Cytokine stimulation of Ent2-knockout mouse primary astrocytes: positive-mode polar metabolites

Astrocytes cultured from the brains of newborn mice lacking equilibrative nucleoside transporter 2 (ENT2, Slc29a2) were exposed to TNF-α and IL-1α for 24 hours or left untreated. ENT2 moves nucleosides such as inosine and uridine across the plasma membrane in either direction, down their concentration gradient. The cytokine pair drives astrocytes into an inflammatory reactive state. Cell extracts were profiled with a targeted panel of nucleotides, nucleosides and cofactors.

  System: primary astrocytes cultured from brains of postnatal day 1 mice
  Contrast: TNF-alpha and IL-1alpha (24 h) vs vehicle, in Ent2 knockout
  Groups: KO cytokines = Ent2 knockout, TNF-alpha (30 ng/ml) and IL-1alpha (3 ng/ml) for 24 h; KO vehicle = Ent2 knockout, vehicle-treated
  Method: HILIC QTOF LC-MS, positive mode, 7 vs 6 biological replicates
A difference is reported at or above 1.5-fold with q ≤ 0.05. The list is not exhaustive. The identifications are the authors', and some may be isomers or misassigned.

Of 15 compounds compared, 1 was higher and none lower in “KO cytokines” than in “KO vehicle”.

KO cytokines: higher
CTP: 1.7x.

CTP rose by about 1.7-fold. CTP is used for RNA synthesis and for phospholipid synthesis through the CDP-choline and CDP-diacylglycerol pathways. The panel is small, and several of its features carry ambiguous annotations.